Title: PC 22:6_20:3

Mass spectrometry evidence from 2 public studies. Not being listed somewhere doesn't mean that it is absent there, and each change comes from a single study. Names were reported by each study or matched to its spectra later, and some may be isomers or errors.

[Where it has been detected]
blood serum (Mus musculus); 1 study
CD8+ T cells (Mus musculus); 1 study

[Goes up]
serum of female C57BL/6J mice bearing subcutaneous tumors; low-fiber purified diet vs chow, both with anti-PD-1: 2× (n=8)